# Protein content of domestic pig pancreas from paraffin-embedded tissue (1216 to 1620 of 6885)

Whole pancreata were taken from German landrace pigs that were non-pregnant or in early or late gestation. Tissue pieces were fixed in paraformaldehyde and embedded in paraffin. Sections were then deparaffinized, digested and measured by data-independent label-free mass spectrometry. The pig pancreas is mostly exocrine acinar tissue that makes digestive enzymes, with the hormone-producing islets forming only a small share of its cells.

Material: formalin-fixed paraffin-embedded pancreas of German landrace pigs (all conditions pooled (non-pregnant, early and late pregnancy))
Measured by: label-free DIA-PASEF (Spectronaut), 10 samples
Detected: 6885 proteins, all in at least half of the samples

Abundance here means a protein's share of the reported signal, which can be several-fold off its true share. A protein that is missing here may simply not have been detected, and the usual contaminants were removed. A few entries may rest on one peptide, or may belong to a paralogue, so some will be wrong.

symbol	protein name	abundance (ppm)	found in
PAFAH1B2	1-alkyl-2-acetylglycerophosphocholine esterase	100	10/10
HMGB3	High mobility group box 3	100	10/10
APEH	Acylamino-acid-releasing enzyme	100	10/10
EIF2B2	Translation initiation factor eIF-2B subunit beta	100	10/10
FAM98B	Family with sequence similarity 98 member B	99	10/10
RAB5A	Ras-related protein Rab-5A	99	10/10
ZW10	Zw10 kinetochore protein	99	10/10
DCPS	m7GpppX diphosphatase	99	10/10
DNAJA2	DnaJ heat shock protein family (Hsp40) member A2	99	10/10
MCCC2	methylcrotonoyl-CoA carboxylase	99	10/10
VPS36	Vacuolar protein-sorting-associated protein 36	99	10/10
TFAM	Transcription factor A, mitochondrial	98	10/10
NUDT5	Nudix hydrolase 5	98	10/10
RNPEP	Aminopeptidase B isoform a	98	10/10
PLVAP	Plasmalemma vesicle associated protein	98	10/10
AGRN	Agrin	98	10/10
S100A10	Protein S100-A10	98	10/10
SAFB	Scaffold attachment factor B	98	10/10
BGN	Biglycan	98	10/10
ECI1	Enoyl-CoA delta isomerase 1, mitochondrial	97	10/10
TPP2	Tripeptidyl-peptidase 2	97	10/10
ARPC1A	Actin-related protein 2/3 complex subunit	97	10/10
HACD3	Very-long-chain (3R)-3-hydroxyacyl-CoA dehydratase	97	10/10
TMED4	Transmembrane p24 trafficking protein 4	97	10/10
CLDN3	Claudin	97	10/10
UCHL5	Ubiquitin carboxyl-terminal hydrolase isozyme L5	97	10/10
GPHN	Gephyrin	96	10/10
RHEB	Ras homolog, mTORC1 binding	96	10/10
OXSR1	Serine/threonine-protein kinase OSR1	96	10/10
ATP13A1	Endoplasmic reticulum transmembrane helix translocase	96	10/10
ALCAM	CD166 antigen	96	10/10
NAGK	N-acetyl-D-glucosamine kinase	96	10/10
FLOT1	Flotillin-1	96	10/10
CYP20A1	Cytochrome P450 family 20 subfamily A member 1	96	10/10
GAR1	H/ACA ribonucleoprotein complex subunit	96	10/10
SORD	Sorbitol dehydrogenase	96	10/10
PSMD8	26S proteasome non-ATPase regulatory subunit 8	96	10/10
PYGL	Alpha-1,4 glucan phosphorylase	96	10/10
NIT1	Deaminated glutathione amidase isoform X2	96	10/10
CTBP2	C-terminal binding protein 2	95	10/10
PPME1	protein phosphatase methylesterase-1	95	10/10
COBLL1	Cordon-bleu WH2 repeat protein like 1	95	10/10
BPNT2	Golgi-resident adenosine 3',5'-bisphosphate 3'-phosphatase	95	10/10
SLC25A3	Solute carrier family 25 member 3	95	10/10
GPX1	Glutathione peroxidase 1	95	10/10
PSMD9	26S proteasome non-ATPase regulatory subunit 9	95	10/10
AMDHD2	N-acetylglucosamine-6-phosphate deacetylase	95	10/10
GOLGA3	Golgin A3	94	10/10
IRGQ	Immunity related GTPase Q	94	10/10
ETFDH	Electron transfer flavoprotein-ubiquinone oxidoreductase, mitochondrial	94	10/10
HERPUD1	Homocysteine inducible ER protein with ubiquitin like domain 1	94	10/10
DYNLRB1	Dynein light chain roadblock-type 1	94	10/10
ISG15	ISG15 ubiquitin like modifier	94	10/10
DDX5	Probable ATP-dependent RNA helicase DDX5	94	10/10
CLIC1	Chloride intracellular channel protein 1	93	10/10
ATP6V1F	V-type proton ATPase subunit F	93	10/10
DIABLO	Direct IAP-binding protein with low pI	93	10/10
RCN2	EF-hand domain-containing protein	93	10/10
IAH1	1-alkyl-2-acetylglycerophosphocholine esterase	93	10/10
G3BP2	G3BP stress granule assembly factor 2	93	10/10
CLTB	Clathrin light chain	93	10/10
SAR1B	Small COPII coat GTPase SAR1B	93	10/10
MECP2	Methyl-CpG binding protein 2	93	10/10
APIP	Methylthioribulose-1-phosphate dehydratase	92	10/10
CCDC124	Coiled-coil domain containing 124	92	10/10
SNX5	Sorting nexin	92	10/10
FUS	FUS RNA binding protein	92	10/10
KTN1	Ribosome receptor lysine/proline rich domain-containing protein	92	10/10
UFD1	Ubiquitin recognition factor in ER associated degradation 1	92	10/10
NASP	Nuclear autoantigenic sperm protein	92	10/10
CLINT1	Clathrin interactor 1	92	10/10
FADD	FAS-associated death domain protein	92	10/10
COL15A1	Collagen type XV alpha 1 chain	92	10/10
API5	Apoptosis inhibitor 5	92	10/10
VPS26A	VPS26, retromer complex component A	91	10/10
PRKAR1A	cAMP-dependent protein kinase type I-alpha regulatory subunit	91	10/10
NDUFS2	NADH dehydrogenase [ubiquinone] iron-sulfur protein 2, mitochondrial	91	10/10
MAN2C1	alpha-mannosidase	91	10/10
TECR	Trans-2,3-enoyl-CoA reductase	91	10/10
VPS4B	Vacuolar protein sorting 4 homolog B	91	10/10
RANBP17	RAN binding protein 17	91	10/10
SF3B1	SF3B1 protein	91	10/10
TIMM10	Mitochondrial import inner membrane translocase subunit	91	10/10
ATP5PF	ATP synthase peripheral stalk subunit F6, mitochondrial	91	10/10
RTN3	Reticulon	91	10/10
GRN	Granulin	91	10/10
DIS3L2	DIS3-like exonuclease 2	90	10/10
MSN	Moesin	90	10/10
PYM1	PYM homolog 1, exon junction complex associated factor	90	10/10
PFN2	Profilin	90	10/10
CTTN	Cortactin	90	10/10
RAC3	Rac family small GTPase 3	90	10/10
SHPK	Sedoheptulokinase	90	10/10
ALDH18A1	Delta-1-pyrroline-5-carboxylate synthase	90	10/10
TMCO1	Calcium load-activated calcium channel	89	10/10
CASK	Calcium/calmodulin dependent serine protein kinase	89	10/10
RAB18	Ras-related protein Rab-18	89	10/10
SH3GLB1	Endophilin-B1	89	10/10
F11R	Junctional adhesion molecule A	89	10/10
F2	Prothrombin	89	10/10
CRIP1	Cysteine-rich intestinal protein 1	89	10/10
EHD3	EH domain containing 3	89	9/10
HSD17B2	Estradiol 17-beta-dehydrogenase 2	89	10/10
RAB6B	RAB6B, member RAS onco family	89	10/10
DLG1	Discs large MAGUK scaffold protein 1	89	10/10
MVD	Mevalonate diphosphate decarboxylase	89	10/10
GLRX3	Glutaredoxin 3	89	10/10
PAIP2B	Poly(A) binding protein interacting protein 2B	88	10/10
CLDN4	Claudin	88	10/10
CALD1	Caldesmon 1	88	10/10
LIMA1	LIM domain and actin-binding protein 1	88	10/10
TSTD1	Thiosulfate sulfurtransferase like domain containing 1	88	10/10
LAMP2	Lysosome-associated membrane glycoprotein 2-like luminal domain-containing protein	88	10/10
CAV1	Caveolin-1	88	10/10
TNS3	Tensin 3	88	10/10
FGG	Fibrinogen gamma chain	88	10/10
PPP1R7	Protein phosphatase 1 regulatory subunit 7	88	10/10
ALDH16A1	Aldehyde dehydrogenase 16 family member A1	87	10/10
ACTR1B	Actin related protein 1B	87	10/10
EIF2B4	Translation initiation factor eIF-2B subunit delta	87	10/10
ENO2	phosphopyruvate hydratase	87	10/10
TSN	Translin	87	10/10
TRAPPC3	Trafficking protein particle complex subunit	87	10/10
ARPC3	Actin-related protein 2/3 complex subunit 3	87	10/10
SCFD2	Sec1 family domain containing 2	87	10/10
PRKACA	cAMP-dependent protein kinase catalytic subunit alpha	87	10/10
ALDOC	Fructose-bisphosphate aldolase	87	10/10
ELOC	Elongin-C	87	10/10
FN1	Fibronectin	87	10/10
APOH	Beta-2-glycoprotein 1	86	10/10
G3BP1	G3BP stress granule assembly factor 1	86	10/10
BAG6	Large proline-rich protein BAG6	86	10/10
ST3GAL6	ST3 beta-galactoside alpha-2,3-sialyltransferase 6	86	10/10
ALDH1A2	Retinal dehydrogenase 2	86	9/10
PSME2	Proteasome activator complex subunit 2	86	10/10
RO60	Ro60, Y RNA binding protein	86	10/10
BCKDK	Protein-serine/threonine kinase	85	10/10
PRKAR2A	cAMP-dependent protein kinase type II-alpha regulatory subunit	85	10/10
XPNPEP1	X-prolyl aminopeptidase 1	85	10/10
RBM3	RRM domain-containing protein	85	10/10
ALOX5	Arachidonate 5-lipoxygenase	85	10/10
CRK	Adapter molecule crk	85	10/10
BUB3	Mitotic checkpoint protein BUB3	85	10/10
RTCA	RNA 3'-terminal phosphate cyclase	85	10/10
GNPDA1	Glucosamine-6-phosphate isomerase	85	10/10
GCA	Grancalcin	85	10/10
FUOM	L-fucose mutarotase	85	10/10
GOLGA2	Golgin A2	85	10/10
NDUFS8	NADH dehydrogenase [ubiquinone] iron-sulfur protein 8, mitochondrial	84	10/10
NIBAN2	Niban apoptosis regulator 2	84	10/10
NUDCD1	NudC domain-containing protein 1	84	10/10
ELOVL1	Elongation of very long chain fatty acids protein	84	10/10
AP3S1	Adaptor related protein complex 3 subunit sigma 1	84	10/10
ERLEC1	Endoplasmic reticulum lectin	84	10/10
DPM3	Dolichol-phosphate mannosyltransferase subunit 3	84	10/10
SUN2	Sad1 and UNC84 domain containing 2	84	10/10
STK39	non-specific serine/threonine protein kinase	84	10/10
REXO2	Oligoribonuclease, mitochondrial	83	10/10
TMEM230	Proliferating cell nuclear antigen	83	10/10
TKFC	Triokinase/FMN cyclase	83	10/10
PFDN5	Prefoldin subunit 5	83	10/10
IGBP1	Immunoglobulin binding protein 1	83	10/10
SCAMP1	Secretory carrier-associated membrane protein 1	83	10/10
PSMA6	ribonuclease P	83	10/10
STX5	Syntaxin 5	83	10/10
CADM1	Cell adhesion molecule 1	83	10/10
RNF114	E3 ubiquitin-protein ligase RNF114	83	10/10
RSU1	Ras suppressor protein 1	83	10/10
ZNF706	Zinc finger protein 706	83	10/10
CAPRIN1	Cell cycle associated protein 1	83	10/10
ARL3	ADP-ribosylation factor-like protein 3	83	10/10
METAP1	Methionine aminopeptidase	83	10/10
DRG2	Developmentally regulated GTP binding protein 2	82	10/10
DNAJA1	DnaJ homolog subfamily A member 1	82	10/10
VPS4A	vesicle-fusing ATPase	82	10/10
CAP2	Adenylyl cyclase-associated protein	82	10/10
NCBP1	Nuclear cap binding protein subunit 1	81	10/10
GALT	Galactose-1-phosphate uridylyltransferase	81	10/10
SEPTIN9	Septin 9	81	10/10
CZIB	CXXC motif containing zinc binding protein	81	10/10
GOLGB1	Golgin B1	81	10/10
MACF1	Microtubule actin crosslinking factor 1	81	10/10
IGF2BP2	Insulin like growth factor 2 mRNA binding protein 2	81	10/10
NECAP1	Adaptin ear-binding coat-associated protein 1	81	10/10
CAMK2B	calcium/calmodulin-dependent protein kinase	81	9/10
MYO5C	Myosin VC	81	10/10
PITPNB	Phosphatidylinositol transfer protein beta isoform	81	10/10
USE1	Vesicle transport protein USE1	81	10/10
HBS1L	HBS1-like protein	81	10/10
SLC25A6	ADP/ATP translocase 3	81	10/10
LSM7	LSM7 homolog, U6 small nuclear RNA and mRNA degradation associated	80	10/10
TMEM97	Transmembrane protein 97	80	10/10
AUH	AU RNA binding methylglutaconyl-CoA hydratase	80	10/10
PDLIM5	PDZ and LIM domain 5	80	10/10
SNX12	Sorting nexin 12	80	10/10
CDIPT	CDP-diacylglycerol--inositol 3-phosphatidyltransferase	80	10/10
NDUFB8	NADH dehydrogenase [ubiquinone] 1 beta subcomplex subunit 8, mitochondrial	80	10/10
EXOC6B	Exocyst complex component	80	10/10
EHD2	EH domain containing 2	80	10/10
MARCKSL1	MARCKS-related protein	80	10/10
EFTUD2	116 kDa U5 small nuclear ribonucleoprotein component	80	10/10
AGK	Acylglycerol kinase, mitochondrial	80	10/10
PM20D1	Peptidase M20 dimerisation domain-containing protein	80	10/10
MBNL1	Muscleblind like splicing regulator 1	80	10/10
MT-ATP8	ATP synthase F(0) complex subunit 8	80	9/10
GALE	UDP-glucose 4-epimerase	80	10/10
ERAP1	Aminopeptidase	80	10/10
TBCD	Tubulin-specific chaperone D	80	10/10
ATP6V1H	V-type proton ATPase subunit H	79	10/10
ALG9	Mannosyltransferase	79	10/10
SNRPA	U1 small nuclear ribonucleoprotein A	79	10/10
IPO7	Importin 7	79	10/10
ATP5F1E	ATP synthase F1 subunit epsilon	79	10/10
CCT3	T-complex protein 1 subunit gamma	79	10/10
FAF2	FAS-associated factor 2	79	10/10
ERLIN2	Erlin	79	10/10
ST3GAL1	CMP-N-acetylneuraminate-beta-galactosamide-alpha-2,3-sialyltransferase 1	79	10/10
ITPRID2	ITPR interacting domain containing 2	79	10/10
CAND2	Cullin associated and neddylation dissociated 2 (putative)	78	10/10
PTPN21	Tyrosine-protein phosphatase non-receptor type	78	10/10
HAGH	Hydroxyacylglutathione hydrolase, mitochondrial	78	10/10
PTMS	Parathymosin	78	10/10
BPNT1	3'(2'),5'-bisphosphate nucleotidase 1	78	10/10
CPD	Carboxypeptidase D	78	10/10
KLK11	Kallikrein related peptidase 11	78	10/10
XPO1	Exportin 1	78	10/10
DHRS7B	Dehydrogenase/reductase SDR family member 7B	78	10/10
TMED3	Transmembrane p24 trafficking protein 3	78	10/10
CAP1	Adenylyl cyclase-associated protein 1	78	10/10
TP53I11	Tumor protein p53-inducible protein 11	78	10/10
POR	NADPH--cytochrome P450 reductase	77	10/10
PSMD12	26S proteasome non-ATPase regulatory subunit 12	77	10/10
LUC7L2	LUC7 like 2, pre-mRNA splicing factor	77	10/10
TTLL12	Tubulin tyrosine ligase like 12	77	10/10
GMPS	GMP synthase (glutamine-hydrolyzing)	77	10/10
LASP1	LIM and SH3 domain protein 1	77	10/10
OXCT1	Succinyl-CoA:3-ketoacid coenzyme A transferase 1, mitochondrial	77	10/10
AGO3	Argonaute RISC catalytic component 3	77	10/10
PRCP	Prolylcarboxypeptidase	77	10/10
GMPR	GMP reductase	77	10/10
CEPT1	Choline/ethanolaminephosphotransferase 1	76	10/10
MT1D/MT1F	Metallothionein-1D	76	10/10
CPPED1	Serine/threonine-protein phosphatase CPPED1	76	10/10
CD9	CD9 antigen	76	10/10
AP3D1	Adaptor related protein complex 3 subunit delta 1	76	10/10
ERO1A	ERO1-like protein alpha	76	10/10
CYB5R1	Cytochrome b5 reductase 1	76	10/10
TM9SF2	Transmembrane 9 superfamily member	76	10/10
CIAO2A	Cytosolic iron-sulfur assembly component 2A	76	10/10
CAVIN1	Caveolae associated protein 1	76	10/10
TPR	Nucleoprotein TPR	76	10/10
CSTF2T	Cleavage stimulation factor subunit 2 tau variant	76	10/10
PPAT	Amidophosphoribosyltransferase	76	10/10
ATP6V0A1	V-type proton ATPase subunit a	76	10/10
NTPCR	Nucleoside-triphosphatase, cancer-related	76	10/10
VWF	von Willebrand factor	76	10/10
GPX3	glutathione peroxidase	76	10/10
SEPTIN7	Septin	75	10/10
HSDL2	Hydroxysteroid dehydrogenase-like protein 2	75	10/10
SRRT	Arsenite-resistance protein 2	75	10/10
UBE2K	Ubiquitin conjugating enzyme E2 K	75	10/10
OAT	ornithine aminotransferase	75	10/10
CSDE1	Cold shock domain containing E1	75	10/10
LGALS9	Galectin	74	10/10
PLG	Plasminogen	74	10/10
UPF1	UPF1 RNA helicase and ATPase	74	10/10
COPS8	COP9 signalosome complex subunit 8	74	10/10
CCAR2	DBC1/CARP1 catalytically inactive NUDIX hydrolase domain-containing protein	74	10/10
PNPO	pyridoxal 5'-phosphate synthase	74	10/10
RAD23A	UV excision repair protein RAD23	74	10/10
PUF60	Poly(U)-binding-splicing factor PUF60	74	10/10
VTN	Vitronectin	74	10/10
CORO1C	Coronin	74	10/10
GDA	Guanine deaminase	74	10/10
AUP1	Lipid droplet-regulating VLDL assembly factor AUP1	74	10/10
IST1	IST1 homolog	74	10/10
EDEM1	alpha-1,2-Mannosidase	74	9/10
SERPIND1	Serpin family D member 1	74	10/10
TAGLN	Transgelin	74	10/10
ACBD5	Acyl-CoA-binding domain-containing protein 5	74	10/10
PRMT5	Protein arginine N-methyltransferase 5	74	10/10
NOLC1	Nucleolar and coiled-body phosphoprotein 1	74	10/10
TNPO1	Transportin 1	74	10/10
DEK	DEK proto-oncogene	74	10/10
NECTIN2	Nectin cell adhesion molecule 2	74	10/10
SHTN1	Shootin-1	74	10/10
UQCR10	Complex III subunit 9	74	10/10
TOMM70	Translocase of outer mitochondrial membrane 70	73	10/10
ZC3H15	Zinc finger CCCH domain-containing protein 15	73	10/10
YKT6	YKT6 v-SNARE homolog	73	10/10
AGPAT2	1-acyl-sn-glycerol-3-phosphate acyltransferase	73	10/10
TMOD3	Tropomodulin 3	73	10/10
EIF3M	Eukaryotic translation initiation factor 3 subunit M	73	10/10
DNAJC1	DnaJ heat shock protein family (Hsp40) member C1	73	10/10
BDH1	D-beta-hydroxybutyrate dehydrogenase, mitochondrial	73	10/10
RBM47	RNA-binding protein 47	73	10/10
DPP3	Dipeptidyl peptidase 3	73	10/10
DIS3	DIS3 homolog, exosome endoribonuclease and 3'-5' exoribonuclease	73	10/10
DHRS1	Dehydrogenase/reductase 1	73	10/10
CASP3	Caspase-3	73	10/10
CSNK2B	Casein kinase II subunit beta	73	10/10
RAB33B	RAB33B, member RAS onco family	72	10/10
LAD1	Ladinin 1	72	10/10
DNAJB1	DnaJ heat shock protein family (Hsp40) member B1	72	10/10
EPN1	Epsin 1	72	10/10
BCLAF1	BCL2 associated transcription factor 1	72	10/10
COQ6	Ubiquinone biosynthesis monooxygenase COQ6, mitochondrial	72	10/10
GSTK1	DSBA-like thioredoxin domain-containing protein	72	10/10
DDHD2	DDHD domain containing 2	71	10/10
NDUFA10	NADH dehydrogenase [ubiquinone] 1 alpha subcomplex subunit 10, mitochondrial	71	10/10
EPB41L1	Erythrocyte membrane protein band 4.1 like 1	71	10/10
ASPN	Asporin	71	10/10
HRAS	small monomeric GTPase	71	10/10
ASRGL1	Isoaspartyl peptidase/L-asparaginase	71	10/10
CA8	Carbonic anhydrase 8	71	10/10
UROD	Uroporphyrinogen decarboxylase	71	10/10
TM9SF3	Transmembrane 9 superfamily member	71	10/10
PZP	Pregnancy zone protein	71	10/10
TP53RK	non-specific serine/threonine protein kinase	71	10/10
CD36	Platelet glycoprotein 4	71	10/10
GAPVD1	GTPase activating protein and VPS9 domains 1	71	10/10
KRAS	small monomeric GTPase	71	10/10
FBLN1	Fibulin-1	71	10/10
YIPF3	Protein YIPF3	71	10/10
MYH14	Myosin heavy chain 14	71	10/10
USP14	Ubiquitin carboxyl-terminal hydrolase	70	10/10
ANKZF1	Ankyrin repeat and zinc finger peptidyl tRNA hydrolase 1	70	10/10
RBM8A	RNA-binding protein 8A	70	10/10
SLC38A5	Solute carrier family 38 member 5	70	10/10
ASPSCR1	ASPSCR1 tether for SLC2A4, UBX domain containing	70	10/10
UFSP2	Ufm1-specific protease 2	70	10/10
PAK2	non-specific serine/threonine protein kinase	70	10/10
RPE	Ribulose-phosphate 3-epimerase	70	10/10
LSM6	LSM6 homolog, U6 small nuclear RNA and mRNA degradation associated	69	10/10
CD59	CD59 glycoprotein	69	10/10
ADIPOQ	C1q domain-containing protein	69	10/10
RBM17	Splicing factor 45	69	10/10
RCC1	Regulator of chromosome condensation 1	69	10/10
UBFD1	Ubiquitin family domain containing 1	69	10/10
NAA15	N(alpha)-acetyltransferase 15, NatA auxiliary subunit	69	10/10
ILK	Integrin-linked protein kinase	69	10/10
ZNRD2	Zinc ribbon domain containing 2	69	10/10
HIBCH	3-hydroxyisobutyryl-CoA hydrolase	68	10/10
TOP1	DNA topoisomerase I	68	10/10
SEPHS1	Selenide, water dikinase 1	68	10/10
CD47	Leukocyte surface antigen CD47	68	10/10
CMTM7	MARVEL domain-containing protein	68	10/10
ADCY3	Adenylate cyclase 3	68	10/10
RER1	Protein RER1	68	10/10
FGA	Fibrinogen alpha chain	68	10/10
AP3B1	AP-3 complex subunit beta	68	10/10
NOP2	Uncharacterized protein	68	10/10
UBXN4	UBX domain-containing protein 4	67	10/10
EPB41L2	Erythrocyte membrane protein band 4.1 like 2	67	10/10
PSMD5	26S proteasome non-ATPase regulatory subunit 5	67	10/10
ATP2B1	Plasma membrane calcium-transporting ATPase 1	67	10/10
PSMB3	Proteasome subunit beta	67	10/10
SLC43A1	Solute carrier family 43 member 1	67	10/10
ALDH5A1	Succinate-semialdehyde dehydrogenase	67	10/10
ANG	Angiogenin	67	10/10
RNPS1	RNA-binding protein with serine-rich domain 1	67	10/10
PELO	Protein pelota homolog	67	10/10
UQCRB	Cytochrome b-c1 complex subunit 7	67	10/10
TMEM167A	Protein kish	67	10/10
NEDD8	Ubiquitin-like protein NEDD8	67	10/10
VPS25	Vacuolar protein-sorting-associated protein 25	67	10/10
PSMA7	Proteasome subunit alpha type-7	67	10/10
TNS1	Tensin 1	67	10/10
XRCC5	X-ray repair cross complementing 5	67	10/10
COASY	Bifunctional coenzyme A synthase	67	10/10
HDHD2	Haloacid dehalogenase-like hydrolase domain-containing protein 2	66	10/10
SHMT1	Serine hydroxymethyltransferase	66	10/10
S100A13	S100 calcium binding protein A13	66	10/10
NPTN	Neuroplastin	66	10/10
SMARCC2	SWI/SNF related, matrix associated, actin dependent regulator of chromatin subfamily c member 2	66	10/10
CCAR1	Cell division cycle and apoptosis regulator 1	66	10/10
ACSF3	Acyl-CoA synthetase family member 3	66	10/10
GNPNAT1	Glucosamine 6-phosphate N-acetyltransferase	66	10/10
LCP1	Lymphocyte cytosolic protein 1	66	10/10
ARRB1	Beta-arrestin-1	66	10/10
SNRNP200	U5 small nuclear ribonucleoprotein 200 kDa helicase	66	10/10
FUBP3	K Homology domain-containing protein	66	10/10
SPHKAP	SPHK1 interactor, AKAP domain containing	66	10/10
APOBEC2	Apolipoprotein B mRNA editing enzyme catalytic subunit 2	65	10/10
ACSS3	Acyl-CoA synthetase short-chain family member 3, mitochondrial	65	10/10
SIGIRR	Single Ig and TIR domain containing	65	10/10
PTS	6-pyruvoyl tetrahydrobiopterin synthase	65	10/10
AFG3L2	AFG3 like matrix AAA peptidase subunit 2	65	10/10
DCTN6	Dynactin subunit 6	65	10/10
BAIAP2L1	BAR/IMD domain containing adaptor protein 2 like 1	65	10/10
HUWE1	HECT-type E3 ubiquitin transferase	65	10/10
KCTD12	Potassium channel tetramerization domain containing 12	65	10/10
NDUFA8	NADH dehydrogenase [ubiquinone] 1 alpha subcomplex subunit 8	65	10/10
DNAJC11	DnaJ heat shock protein family (Hsp40) member C11	65	10/10
ALDH4A1	Multifunctional fusion protein	65	10/10
PFDN1	Prefoldin subunit 1	65	10/10
NBAS	NBAS subunit of NRZ tethering complex	65	10/10
ALAD	Delta-aminolevulinic acid dehydratase	65	10/10
EMC6	ER membrane protein complex subunit 6	65	10/10
PRRC1	Proline rich coiled-coil 1	65	10/10
ABRAXAS2	Abraxas 2, BRISC complex subunit	65	10/10
CERS2	Ceramide synthase 2	64	10/10
RABAC1	Prenylated Rab acceptor protein 1	64	10/10
SNW1	SNW domain-containing protein 1	64	10/10
STK24	non-specific serine/threonine protein kinase	64	10/10